PADG_02296 (Eukaryotic translation initiation factor 3 subunit F), Paracoccidioides brasiliensis [C1G2D0]

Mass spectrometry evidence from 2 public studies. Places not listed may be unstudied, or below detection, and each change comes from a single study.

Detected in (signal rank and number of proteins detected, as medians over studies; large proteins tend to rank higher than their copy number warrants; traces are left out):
  yeast cells: rank 360 of 1200 (1 study)
  cultured cells: rank 600 of 1800 (1 study)

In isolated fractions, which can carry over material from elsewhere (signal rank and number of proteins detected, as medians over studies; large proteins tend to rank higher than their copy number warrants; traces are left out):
  cultured cells, extracellular vesicles: rank 160 of 660 (1 study)